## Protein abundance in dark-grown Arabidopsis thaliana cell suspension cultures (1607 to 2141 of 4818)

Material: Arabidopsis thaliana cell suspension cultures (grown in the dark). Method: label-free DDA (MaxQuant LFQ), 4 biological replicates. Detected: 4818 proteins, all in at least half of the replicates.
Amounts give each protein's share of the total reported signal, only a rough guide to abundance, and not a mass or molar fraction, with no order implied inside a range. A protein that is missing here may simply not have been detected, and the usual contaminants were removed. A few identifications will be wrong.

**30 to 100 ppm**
AAE15 Long-chain-fatty-acid--[acyl-carrier-protein] ligase AEE15, chloroplastic
AAE17 Probable acyl-activating enzyme 17, peroxisomal
ABCI6 ABC transporter I family member 6, chloroplastic
ABCI8 Iron-sulfur cluster assembly SufBD family protein ABCI8, chloroplastic
ACA2 Calcium-transporting ATPase 2, plasma membrane-type
ACC2 Acetyl-CoA carboxylase 2
ACLA-1 ATP-citrate synthase alpha chain protein 1
ADF1 Actin-depolymerizing factor 1
ADF2 Actin-depolymerizing factor 2
ADT4/ADT5 Arogenate dehydratase 4, chloroplastic
AGAL1 Alpha-galactosidase 1
AGAL3 Alpha-galactosidase 3
AGD5 ADP-ribosylation factor GTPase-activating protein AGD5
AGD8 Probable ADP-ribosylation factor GTPase-activating protein AGD8
AHP2 Histidine-containing phosphotransfer protein 2
AHP3 Histidine-containing phosphotransfer protein 3
ALY3 THO complex subunit 4C
AOR NADPH-dependent alkenal/one oxidoreductase, chloroplastic
AP2M AP-2 complex subunit mu
APS4 ATP sulfurylase 4, chloroplastic
APUM24 Pumilio homolog 24
APXT L-ascorbate peroxidase T, chloroplastic
ASA1 Anthranilate synthase alpha subunit 1, chloroplastic
ASA2 Anthranilate synthase alpha subunit 2, chloroplastic
ASN2 Asparagine synthetase [glutamine-hydrolyzing] 2
AT1G01800 NAD(P)-binding Rossmann-fold superfamily protein
At1g07360 Zinc finger CCCH domain-containing protein 4
AT1G07990 SIT4 phosphatase-associated family protein
At1g08110 Lactoylglutathione lyase
At1g09870 histidine acid phosphatase family protein
AT1G15140.1 FAD/NAD(P)-binding oxidoreductase
At1g16870 mitochondrial 28S ribosomal protein S29-like protein
AT1G19140.1 ubiquinone biosynthesis COQ9-like protein
AT1G20220.1 Alba DNA/RNA-binding protein
AT1G20225.1 Thioredoxin superfamily protein
At1g20430 Uncharacterized protein
At1g20970 calponin-like domain protein
AT1G21080 DNAJ heat shock N-terminal domain-containing protein
At1g22410 Class-II DAHP synthetase family protein
At1g22800 Putative methyltransferase At1g22800, mitochondrial
AT1G23180 ARM repeat superfamily protein
AT1G23440 Peptidase C15%2C pyroglutamyl peptidase I-like protein
AT1G23750 Nucleic acid-binding%2C OB-fold-like protein
At1g26550 FKBP-like peptidyl-prolyl cis-trans isomerase family protein
AT1G30070 SGS domain-containing protein
AT1G31160 HISTIDINE TRIAD NUCLEOTIDE-BINDING 2
At1g31760 SWIB/MDM2 domain superfamily protein
AT1G35220 FAM91 carboxy-terminus protein
At1g35660 erythroid differentiation factor-like protein
AT1G36280 L-Aspartase-like family protein
At1g42440 pre-rRNA-processing TSR1-like protein
At1g43690 ubiquitin interaction motif-containing protein
AT1G43860 sequence-specific DNA binding transcription factor
At1g43910 AAA-ATPase At1g43910
AT1G44835 YbaK/aminoacyl-tRNA synthetase-associated domain-containing protein
At1g47710 Serpin-ZX
At1g48610 Putative DNA-binding protein At1g48610
AT1G50570 Calcium-dependent lipid-binding (CaLB domain) family protein
At1g50920 Nucleolar GTP-binding protein 1
At1g53645 hydroxyproline-rich glycoprotein family protein
At1g55090 Glutamine-dependent NAD(+) synthetase
AT1G56050.1 GTP-binding protein-like protein
AT1G56440 Tetratricopeptide repeat (TPR)-like superfamily protein
At1g60080 3-5-exoribonuclease family protein
AT1G60850.4 DNA-directed RNA polymerase family protein
At1g61730 Probable transcription factor At1g61730
At1g62640 Beta-ketoacyl-[acyl-carrier-protein] synthase III, chloroplastic
AT1G64650 Major facilitator superfamily protein
At1g64760 Glucan endo-1,3-beta-glucosidase 8
AT1G65540.3 LETM1-like protein
AT1G65820 microsomal glutathione s-transferase
AT1G66070 Translation initiation factor eIF3 subunit
At1g66530 Arginine--tRNA ligase, cytoplasmic
At1g67280 Probable lactoylglutathione lyase, chloroplastic
At1g69030 BSD domain-containing protein
AT1G69510 cAMP-regulated phosphoprotein 19-related protein
AT1G70570 anthranilate phosphoribosyltransferase
AT1G73180 Eukaryotic translation initiation factor eIF2A family protein
AT1G76010 Alba DNA/RNA-binding protein
At1g77550 tubulin-tyrosine ligase
At1g77670 Pyridoxal phosphate (PLP)-dependent transferases superfamily protein
At1g79260 Peroxynitrite isomerase Rv2717c
At2g01190 Octicosapeptide/Phox/Bem1p family protein
At2g02160 Zinc finger CCCH domain-containing protein 17
At2g02400 NAD(P)-binding Rossmann-fold superfamily protein
At2g03270 DNA-binding protein
At2g03430 Ankyrin repeat family protein
AT2G03640 Nuclear transport factor 2 (NTF2) family protein with RNA binding (RRM-RBD-RNP motifs) domain-containing protein
At2g20060 Ribosomal protein L4/L1 family
At2g20280 Zinc finger CCCH domain-containing protein 21
At2g20360 NADH dehydrogenase [ubiquinone] 1 alpha subcomplex subunit 9, mitochondrial
At2g21440 RNA-binding (RRM/RBD/RNP motifs) family protein
AT2G23370 cyclin delta-3
AT2G27900 coiled-coil protein
At2g28450 Zinc finger CCCH domain-containing protein 24
AT2G34250 SecY protein transport family protein
AT2G35900 Mal d 1-associated protein
At2g37500 Arginine biosynthesis bifunctional protein ArgJ, chloroplastic
At2g37990 Ribosome biogenesis regulatory protein homolog
At2g39960 Signal peptidase complex subunit 2
AT2G43780 cytochrome oxidase assembly protein
At2g44050 6,7-dimethyl-8-ribityllumazine synthase, chloroplastic
At2g44310 Calcium-binding EF-hand family protein
At2g45060 alanine-tRNA ligase
At2g45300 3-phosphoshikimate 1-carboxyvinyltransferase, chloroplastic
At2g46140 Desiccation-related protein At2g46140
At3g02650 Small ribosomal subunit protein mS80 (rPPR6)
At3g03980 NADPH-dependent aldehyde reductase-like protein, chloroplastic
AT3G07300 NagB/RpiA/CoA transferase-like superfamily protein
At3g07660 flocculation protein (DUF1296)
AT3G07750.2 3-5-exoribonuclease family protein
At3g09890 Ankyrin repeat family protein
AT3G11070.1 Outer membrane OMP85 family protein
At3g12760 defective in cullin neddylation protein
AT3G13060 evolutionarily conserved C-terminal region 5
At3g13150 Pentatricopeptide repeat-containing protein At3g13150
AT3G15180 ARM repeat superfamily protein
AT3G17300 COMPLEX 1 LYR-like protein
AT3G18240 Ribosomal protein S24/S35
At3g21140 Pyridoxamine 5-phosphate oxidase family protein
AT3G23570.3 alpha/beta-Hydrolases superfamily protein
AT3G24200.1 FAD/NAD(P)-binding oxidoreductase family protein
At3g26560 Probable pre-mRNA-splicing factor ATP-dependent RNA helicase DEAH5
AT3G27570 Sucrase/ferredoxin-like family protein
At3g46220 E3 UFM1-protein ligase 1 homolog
At3g48250 Pentatricopeptide repeat-containing protein At3g48250, chloroplastic
At3g50520 Phosphoglycerate mutase-like protein 4
At3g51010 protein translocase subunit
At3g51050 FG-GAP repeat-containing protein
AT3G52230.1 hypothetical protein
AT3G52500.1 Eukaryotic aspartyl protease family protein
At3g52610 GATA zinc finger protein
AT3G53560 Tetratricopeptide repeat (TPR)-like superfamily protein
AT3G54760 dentin sialophosphoprotein-like protein
At3g55430 O-Glycosyl hydrolases family 17 protein
AT3G56430.1 import inner membrane translocase subunit
At3g57050 Cystathionine beta-lyase, chloroplastic
At3g58180 Deoxyhypusine hydroxylase
At3g58660 Ribosomal protein L1p/L10e family
AT3G60440 Phosphoglycerate mutase family protein
At3g62460 Putative endonuclease or glycosyl hydrolase
AT4G00930.3 COP1-interacting protein 4.1
AT4G01040 Glycosyl hydrolase superfamily protein
AT4G01290 chorismate synthase
At4g02290 Endoglucanase 17
At4g08310 DNA ligase
At4g12130 Putative transferase At4g12130, mitochondrial
At4g12340 copper ion binding protein
At4g15545 Uncharacterized protein At4g15545
AT4G16180 transmembrane protein
AT4G16330.2 2-oxoglutarate (2OG) and Fe(II)-dependent oxygenase superfamily protein
At4g16770 2-oxoglutarate (2OG) and Fe(II)-dependent oxygenase superfamily protein
AT4G17720.1 RNA-binding (RRM/RBD/RNP motifs) family protein
At4g18030 Probable methyltransferase PMT14
AT4G19150 Ankyrin repeat family protein
AT4G22710.1 cytochrome P450%2C family 706%2C subfamily A%2C polypeptide 2
AT4G22720.2 Actin-like ATPase superfamily protein
At4g23885 Uncharacterized protein
AT4G29520.1 nucleophosmin
At4g31810 Small ribosomal subunit protein mS47
AT4G35490.2 mitochondrial ribosomal protein L11
At4g36750 Probable NAD(P)H dehydrogenase (quinone) FQR1-like 2
At4g37300 maternal effect embryo arrest 59
At4g38370 Phosphoglycerate mutase family protein
AT5G01010 retinal-binding protein
AT5G01650 Tautomerase/MIF superfamily protein
AT5G03660 transcriptional activator (DUF662)
AT5G04420 Galactose oxidase/kelch repeat superfamily protein
At5g04600 RNA-binding (RRM/RBD/RNP motifs) family protein
AT5G05520.1 Outer membrane OMP85 family protein
AT5G07360 Amidase family protein
AT5G08160 serine/threonine protein kinase 3
At5g08180 H/ACA ribonucleoprotein complex subunit 2-like protein
At5g11240 transducin family protein / WD-40 repeat family protein
AT5G11850.1 Protein kinase superfamily protein
At5g12100 Pentatricopeptide repeat-containing protein At5g12100, mitochondrial
At5g12120 Ubiquitin-associated/translation elongation factor EF1B protein
AT5G12240 octanoyltransferase
AT5G14030.5 translocon-associated protein beta (TRAPB) family protein
AT5G15640 Mitochondrial substrate carrier family protein
At5g15690 zinc ion binding protein
At5g16150 Plastidic glucose transporter 4
AT5G18230 transcription regulator NOT2/NOT3/NOT5 family protein
AT5G18420 CCR4-NOT transcription complex subunit
AT5G22460.3 alpha/beta-Hydrolases superfamily protein
At5g22480 ZPR1 zinc-finger domain protein
AT5G23200.1
At5g23250 Succinate--CoA ligase [ADP-forming] subunit alpha-2, mitochondrial
AT5G23535 KOW domain-containing protein
AT5G24810 ABC1 family protein
AT5G25770 alpha/beta-Hydrolases superfamily protein
At5g26760 Putative RNA polymerase II subunit B1 CTD phosphatase RPAP2 homolog
AT5G36790.3 Haloacid dehalogenase-like hydrolase (HAD) superfamily protein
At5g38640 NagB/RpiA/CoA transferase-like superfamily protein
At5g39590 TLD-domain containing nucleolar protein
AT5G42770 Maf-like protein
At5g44720 Molybdenum cofactor sulfurase family protein
AT5G44730 Haloacid dehalogenase-like hydrolase (HAD) superfamily protein
AT5G45170 Haloacid dehalogenase-like hydrolase (HAD) superfamily protein
AT5G46020.1 28 kDa heat/acid-stable phosphoprotein-like protein
At5g47890 NADH dehydrogenase [ubiquinone] 1 alpha subcomplex subunit 2
At5g48960 HAD-superfamily hydrolase%2C subfamily IG%2C 5-nucleotidase
At5g53070 Ribosomal protein L9/RNase H1
At5g53140 Probable protein phosphatase 2C 76
AT5G54750 Transport protein particle (TRAPP) component
AT5G59613.2 ATP synthase
AT5G60460 Preprotein translocase Sec%2C Sec61-beta subunit protein
At5g64270 splicing factor
At5g64400 CHCH domain protein
AT5G64420.1 DNA polymerase V family
At5g64460 Phosphoglycerate mutase-like protein 1
At5g65950 trafficking protein particle complex subunit-like protein
At5g66090 cell wall integrity/stress response component
AT5G66530 Galactose mutarotase-like superfamily protein
ATPC1 ATP synthase gamma chain 1, chloroplastic
atpF ATP synthase subunit b, chloroplastic
ATS1 Glycerol-3-phosphate acyltransferase, chloroplastic
AVPL1 Pyrophosphate-energized membrane proton pump 2
BCA4 Beta carbonic anhydrase 4
BCE2 Lipoamide acyltransferase component of branched-chain alpha-keto acid dehydrogenase complex, mitochondrial
BETAB-AD Beta-adaptin-like protein B
BGAL1 Beta-galactosidase 1
BGAL9 Beta-galactosidase 9
BIG Auxin transport protein BIG
BIG2 Brefeldin A-inhibited guanine nucleotide-exchange protein 2
BIO2 Biotin synthase, mitochondrial
BOLA2 Protein BOLA2
BSK1 Serine/threonine-protein kinase BSK1
CALS9 Callose synthase 9
CAMTA2 Calmodulin-binding transcription activator 2
CAMTA3 Calmodulin-binding transcription activator 3
CAMTA5 Calmodulin-binding transcription activator 5
CASP Protein CASP
CAT3 Catalase-3
CBSCBSPB3 CBS domain-containing protein CBSCBSPB3
CCT6B T-complex protein 1 subunit zeta 2
CDC48D Cell division control protein 48 homolog D
CDC48E Cell division control protein 48 homolog E
CDC73 Protein CDC73 homolog
CHI-B Basic endochitinase B
CHMP1B/CHMP1A ESCRT-related protein CHMP1B
CHR17 ISWI chromatin-remodeling complex ATPase CHR17
CIA1 Protein CIA1
CKA4 Casein kinase II subunit alpha-4, chloroplastic
CLB Calcium-dependent lipid-binding protein
CLMP1 Protein CLMP1
CLPR3 ATP-dependent Clp protease proteolytic subunit-related protein 3, chloroplastic
CML24 Calcium-binding protein CML24
COG2 Conserved oligomeric Golgi complex subunit 2
COG4 Conserved oligomeric Golgi complex subunit 4
COG6 Conserved oligomeric Golgi complex subunit 6
COG8 Conserved oligomeric Golgi complex subunit 8
CP29B RNA-binding protein CP29B, chloroplastic
CPK4 Calcium-dependent protein kinase 4
CPK6 Calcium-dependent protein kinase 6
CRD1 Magnesium-protoporphyrin IX monomethyl ester [oxidative] cyclase, chloroplastic
CRWN1 Protein CROWDED NUCLEI 1
CSI1 Protein CELLULOSE SYNTHASE INTERACTIVE 1
CSN2 COP9 signalosome complex subunit 2
CuAOzeta Amine oxidase [copper-containing] zeta, peroxisomal
CUV Pre-mRNA-splicing factor ATP-dependent RNA helicase DEAH7
CYCLASE1 Cyclase-like protein 1
CYP18-2 Peptidyl-prolyl cis-trans isomerase CYP18-2
CYP21-4 Peptidyl-prolyl cis-trans isomerase CYP21-4
CYP22 Peptidyl-prolyl cis-trans isomerase CYP22
CYP71 Peptidyl-prolyl cis-trans isomerase CYP71
DCI1 Delta(3,5)-Delta(2,4)-dienoyl-CoA isomerase, peroxisomal
DDB1A DNA damage-binding protein 1a
DEGP14 Putative protease Do-like 14
DEGP7 Protease Do-like 7
DEK3 DEK domain-containing chromatin-associated protein 3
DIT2-1 Dicarboxylate transporter 2.1, chloroplastic
DJA6 Chaperone protein dnaJ A6, chloroplastic
DPE1 4-alpha-glucanotransferase DPE1, chloroplastic/amyloplastic
DRG3 Developmentally-regulated G-protein 3
DRP1E Phragmoplastin DRP1E
DRP3B Dynamin-related protein 3B
DXR 1-deoxy-D-xylulose 5-phosphate reductoisomerase, chloroplastic
EBP2 Probable rRNA-processing protein EBP2 homolog
ECA1 Calcium-transporting ATPase 1, endoplasmic reticulum-type
ECI2 Enoyl-CoA delta isomerase 2, peroxisomal
EHD2 EH domain-containing protein 2
EIF2A Eukaryotic translation initiation factor 2 subunit alpha
EIF4B1 Eukaryotic translation initiation factor 4B1
ELF5A-3 Eukaryotic translation initiation factor 5A-3
EMB2731 ER membrane protein complex subunit 8/9 homolog
EMB2761 Threonine--tRNA ligase, chloroplastic/mitochondrial 2
EPSIN2 Clathrin interactor EPSIN 2
ERDJ3B DnaJ protein ERDJ3B
EXO Protein EXORDIUM
FAAH Fatty acid amide hydrolase
FER Receptor-like protein kinase FERONIA
FER1 Ferritin-1, chloroplastic
FER4 Ferritin-4, chloroplastic
FHY Bifunctional riboflavin kinase/FMN phosphatase
FOLD4 Bifunctional protein FolD 4, chloroplastic
FREE1 Protein FREE1
G6PD6 Glucose-6-phosphate 1-dehydrogenase 6, cytoplasmic
GAMMACA1 Gamma carbonic anhydrase 1, mitochondrial
GAMMACAL2/GAMMACAL1 Gamma carbonic anhydrase-like 2, mitochondrial
GAT1 Thioredoxin M3, chloroplastic
GAUT1 Polygalacturonate 4-alpha-galacturonosyltransferase
GDPDL4 Glycerophosphodiester phosphodiesterase GDPDL4
GEK1 D-aminoacyl-tRNA deacylase
GER1 GDP-L-fucose synthase 1
GFA2 Chaperone protein dnaJ GFA2, mitochondrial
GGAT2 Glutamate--glyoxylate aminotransferase 2
GH3.6 Indole-3-acetic acid-amido synthetase GH3.6
GIP1 GBF-interacting protein 1
GLCAK1 Glucuronokinase 1
GLCNAC1PUT1 UDP-N-acetylglucosamine diphosphorylase 1
GLY3 Persulfide dioxygenase ETHE1 homolog, mitochondrial
GLYK D-glycerate 3-kinase, chloroplastic
GPP2 (DL)-glycerol-3-phosphatase 2
GRXS17 Monothiol glutaredoxin-S17
GSTL2 Glutathione S-transferase L2, chloroplastic
GSTL3 Glutathione S-transferase L3
GWD1 Alpha-glucan water dikinase 1, chloroplastic
HCC1 Protein SCO1 homolog 1, mitochondrial
HEN2 DExH-box ATP-dependent RNA helicase DExH10
HIR4 Hypersensitive-induced response protein 4
HISN1A ATP phosphoribosyltransferase 1, chloroplastic
HMGB4 High mobility group B protein 4
HOL3 Probable thiol methyltransferase 2
HP30-1 Chloroplastic import inner membrane translocase subunit HP30-1
HSP70-16 Heat shock 70 kDa protein 16
HSP90-4 Heat shock protein 90-4
HSR4 Protein HYPER-SENSITIVITY-RELATED 4
IBR5 Protein-tyrosine-phosphatase IBR5
ICDH Peroxisomal isocitrate dehydrogenase [NADP]
IDN2 Protein INVOLVED IN DE NOVO 2
ILR1 IAA-amino acid hydrolase ILR1
IMPA4 Importin subunit alpha-4
INVE Alkaline/neutral invertase E, chloroplastic
IPMS1 2-isopropylmalate synthase 1, chloroplastic
IPP2 Isopentenyl-diphosphate Delta-isomerase II, chloroplastic
ISA3 Isoamylase 3, chloroplastic
ISU1 Iron-sulfur cluster assembly protein 1
KIN10 SNF1-related protein kinase catalytic subunit alpha KIN10
KIN14A Kinesin-like protein KIN-14A
KIN5C Kinesin-like protein KIN-5C
KING1 SNF1-related protein kinase regulatory subunit gamma-1
KPHMT1 3-methyl-2-oxobutanoate hydroxymethyltransferase 1, mitochondrial
LCD L-cysteine desulfhydrase
LIF2 Heterogeneous nuclear ribonucleoprotein Q
LPR2 Multicopper oxidase LPR2
LRX3 Leucine-rich repeat extensin-like protein 3
LSM4 Sm-like protein LSM4
LSM7 Sm-like protein LSM7
MCM3 DNA replication licensing factor MCM3
MCM6 DNA replication licensing factor MCM6
MCM7 DNA replication licensing factor MCM7
MDAR4 Monodehydroascorbate reductase 4, peroxisomal
MIRO2 Mitochondrial Rho GTPase 2
MKK2 Mitogen-activated protein kinase kinase 2
MNS1 Mannosyl-oligosaccharide 1,2-alpha-mannosidase MNS1
MOS1 Protein MODIFIER OF SNC1 1
NAD9 NADH dehydrogenase [ubiquinone] iron-sulfur protein 3
NAR1 Protein NAR1
NCA1 Protein NCA1
NDA1 Internal alternative NAD(P)H-ubiquinone oxidoreductase A1, mitochondrial
NDPK2 Nucleoside diphosphate kinase II, chloroplastic
NFD5 Small ribosomal subunit protein mS77 (rPPR2)
NLP2 Deaminated glutathione amidase, chloroplastic/cytosolic
NRAMP3 Metal transporter Nramp3
NRPA1 DNA-directed RNA polymerase I subunit 1
NRPB1 DNA-directed RNA polymerase II subunit RPB1
NRPB2 DNA-directed RNA polymerase II subunit 2
NRPB5A DNA-directed RNA polymerases II and IV subunit 5A
NRPB9A DNA-directed RNA polymerases II, IV and V subunit 9A
NUDT19 Nudix hydrolase 19, chloroplastic
NUP1 Nuclear pore complex protein NUP1
OEP37 Outer envelope pore protein 37, chloroplastic
OM64 Outer envelope protein 64, mitochondrial
ORP3B Oxysterol-binding protein-related protein 3B
OST1B Dolichyl-diphosphooligosaccharide--protein glycosyltransferase subunit 1B
OVA1 Methionine--tRNA ligase, chloroplastic/mitochondrial
P4H5 Prolyl 4-hydroxylase 5
P4H7 Probable prolyl 4-hydroxylase 7
PAE3 Pectin acetylesterase 3
PAP26 Bifunctional purple acid phosphatase 26
PAS1 Peptidyl-prolyl cis-trans isomerase PASTICCINO1
PATROL1 Protein unc-13 homolog
PBD1 Proteasome subunit beta type-2-A
PCAP1 Plasma membrane-associated cation-binding protein 1
PDAT1 Phospholipid:diacylglycerol acyltransferase 1
PDIL1-6 Protein disulfide isomerase-like 1-6
PDIL2-2 Protein disulfide-isomerase like 2-2
PDLP1 Plasmodesmata-located protein 1
PDR2 Probable manganese-transporting ATPase PDR2
PDX2 Probable pyridoxal 5'-phosphate synthase subunit PDX2
PER21 Peroxidase 21
PER25 Peroxidase 25
PEX11D Peroxisomal membrane protein 11D
PEX11E Peroxisomal membrane protein 11E
PEX14 Peroxisomal membrane protein PEX14
PEX5 Peroxisome biogenesis protein 5
PFD2 Prefoldin subunit 2
PFK6 ATP-dependent 6-phosphofructokinase 6
PGL3 6-phosphogluconolactonase 3, chloroplastic
PHF1 SEC12-like protein 1
PHOS34 Universal stress protein PHOS34
PIMT1 Protein-L-isoaspartate O-methyltransferase 1
PIN1 Auxin efflux carrier component 1
PMAT1 Phenolic glucoside malonyltransferase 1
PME2 Pectinesterase 2
PMK Phosphomevalonate kinase, peroxisomal
PNC2 Peroxisomal adenine nucleotide carrier 2
PP2A2 Serine/threonine-protein phosphatase PP2A-2 catalytic subunit
PPA2 Soluble inorganic pyrophosphatase 2
PRL1 Protein pleiotropic regulatory locus 1
PRMT12 Probable protein arginine N-methyltransferase 1.2
PROC1 Pyrroline-5-carboxylate reductase
PRP39-1 Pre-mRNA-processing factor 39-1
PRS2 Ribose-phosphate pyrophosphokinase 2, chloroplastic
PSBP1 Oxygen-evolving enhancer protein 2-1, chloroplastic
PSD3 Phosphatidylserine decarboxylase proenzyme 3
PSRP2 Small ribosomal subunit protein cS22
PTEN2A Phosphatidylinositol 3,4,5-trisphosphate 3-phosphatase and protein-tyrosine-phosphatase PTEN2A
PUB1 Probable ubiquitin conjugation factor E4
PUX8 Plant UBX domain-containing protein 8
PXN Peroxisomal nicotinamide adenine dinucleotide carrier
PYD1 Dihydropyrimidine dehydrogenase (NADP(+)), chloroplastic
PYD3 Beta-ureidopropionase
PYR4 Dihydroorotase, mitochondrial
RABA1A Ras-related protein RABA1a
RABA2A Ras-related protein RABA2a
RABA2C Ras-related protein RABA2c
RABB1B Ras-related protein RABB1b
RABF2B Ras-related protein RABF2b
RABG3E Ras-related protein RABG3e
RAD23C Ubiquitin receptor RAD23c
RAD52-1 DNA repair RAD52-like protein 1, mitochondrial
RAE1 Protein RAE1
RALFL33/RALF23 Protein RALF-like 33
RAR1 Cysteine and histidine-rich domain-containing protein RAR1
RBP45B Polyadenylate-binding protein RBP45B
RBP47A Polyadenylate-binding protein RBP47A
RFC1 Replication factor C subunit 1
RGGA RGG repeats nuclear RNA binding protein A
RH12 DEAD-box ATP-dependent RNA helicase 12
RH20 DEAD-box ATP-dependent RNA helicase 20
RH51 DEAD-box ATP-dependent RNA helicase 51
RH52 DEAD-box ATP-dependent RNA helicase 52
RHD3 Protein ROOT HAIR DEFECTIVE 3
RHIP1 RGS1-HXK1-interacting protein 1
RHM2 Trifunctional UDP-glucose 4,6-dehydratase/UDP-4-keto-6-deoxy-D-glucose 3,5-epimerase/UDP-4-keto-L-rhamnose-reductase RHM2
RHM3 Trifunctional UDP-glucose 4,6-dehydratase/UDP-4-keto-6-deoxy-D-glucose 3,5-epimerase/UDP-4-keto-L-rhamnose-reductase RHM3
RNR1 Ribonucleoside-diphosphate reductase large subunit
RNU1 U1 small nuclear ribonucleoprotein 70 kDa
RPI3 Probable ribose-5-phosphate isomerase 3, chloroplastic
RPL13D Large ribosomal subunit protein eL13x
RPL21M Large ribosomal subunit protein bL21m
RPL31C Large ribosomal subunit protein eL31x
RPL36AA Large ribosomal subunit protein eL42z/eL42y
RPL3B Large ribosomal subunit protein uL3m
RPL7D Large ribosomal subunit protein uL30w
RPN13 26S proteasome regulatory subunit RPN13
RPN2B 26S proteasome non-ATPase regulatory subunit 1 homolog B
RPN3B 26S proteasome non-ATPase regulatory subunit 3 homolog B
RPN9A 26S proteasome non-ATPase regulatory subunit 13 homolog A
RPS1 Small ribosomal subunit protein bS1c
RPS10C Small ribosomal subunit protein eS10x
RPS21C/RPS21B Small ribosomal subunit protein eS21y
RPS28C Small ribosomal subunit protein eS28x
RPS30A Small ribosomal subunit protein eS30z/eS30y/eS30x
RPS7 Small ribosomal subunit protein uS7m
RPS7B Small ribosomal subunit protein eS7y
RRL Protein RETARDED ROOT GROWTH-LIKE
RS41/RS40 Serine/arginine-rich splicing factor RS41
RTNLB1 Reticulon-like protein B1
RUB2/RUB1/UBQ9 Ubiquitin-NEDD8-like protein RUB2
RZ1C Glycine-rich RNA-binding protein RZ1C
SAL1 3'(2'),5'-bisphosphate nucleotidase 1
SBE2.1 1,4-alpha-glucan-branching enzyme 2-1, chloroplastic/amyloplastic
SCD2 Coiled-coil domain-containing protein SCD2
SCL5 Scarecrow-like protein 5
SDF2 Stromal cell-derived factor 2-like protein
SDR1 (+)-neomenthol dehydrogenase
SEC5A Exocyst complex component SEC5A
SEC6 Exocyst complex component SEC6
SECA1 Protein translocase subunit SECA1, chloroplastic
SGPP Haloacid dehalogenase-like hydrolase domain-containing protein Sgpp
SGS3 Protein SUPPRESSOR OF GENE SILENCING 3
SGT1A Protein SGT1 homolog A
SIA2 Sialyltransferase-like protein 2
SKIP SNW/SKI-interacting protein
SNX2A Sorting nexin 2A
SPP1 Probable sucrose-phosphatase 1
SRK2B Serine/threonine-protein kinase SRK2B
SSL11 Protein STRICTOSIDINE SYNTHASE-LIKE 11
STT3B Dolichyl-diphosphooligosaccharide--protein glycosyltransferase subunit STT3B
SUFE1 SufE-like protein 1, chloroplastic/mitochondrial
SYNO Asparagine--tRNA ligase, chloroplastic/mitochondrial
SYP132 Syntaxin-132
SYP32 Syntaxin-32
TAF15B Transcription initiation factor TFIID subunit 15b
TEB Protein TEEBE
THF1 Protein THYLAKOID FORMATION 1, chloroplastic
TIC32 Short-chain dehydrogenase TIC 32, chloroplastic
TIM23-2 Mitochondrial import inner membrane translocase subunit TIM23-2
TOM9-2 Mitochondrial import receptor subunit TOM9-2
TON1A Protein TONNEAU 1a
TPC1 Two pore calcium channel protein 1
TTL Uric acid degradation bifunctional protein TTL
TUBA1 Tubulin alpha-1 chain
TUBB1 Tubulin beta-1 chain
TUBG2 Tubulin gamma-2 chain
UBC10/UBC9/UBC8 Ubiquitin-conjugating enzyme E2 10
UBC35 Ubiquitin-conjugating enzyme E2 35
UBC36 Ubiquitin-conjugating enzyme E2 36
UBP12 Ubiquitin C-terminal hydrolase 12
UGD1 UDP-glucose 6-dehydrogenase 1
UGT73B4 UDP-glycosyltransferase 73B4
UKL2 Uridine/cytidine kinase UKL1, chloroplastic
UP3 Stress-response A/B barrel domain-containing protein UP3
URT1 UTP:RNA uridylyltransferase 1
USP UDP-sugar pyrophosphorylase
UVR8 Ultraviolet-B receptor UVR8
VAC14 Protein VAC14 homolog
VHA-d1 V-type proton ATPase subunit d1
VIP1 Transcription factor VIP1
VIP3 WD repeat-containing protein VIP3
VIPP1 Membrane-associated protein VIPP1, chloroplastic
VLN3 Villin-3
VPS11 Vacuolar protein-sorting-associated protein 11 homolog
VPS26A Vacuolar protein sorting-associated protein 26A
VPS29 Vacuolar protein sorting-associated protein 29
VPS54 Vacuolar protein sorting-associated protein 54, chloroplastic
WAT1 Protein WALLS ARE THIN 1
WAV2 Alpha/beta hydrolase domain-containing protein WAV2
WDL5 Protein WVD2-like 5
WDR12 Ribosome biogenesis protein WDR12 homolog
WLIM1 LIM domain-containing protein WLIM1
YKT61 VAMP-like protein YKT61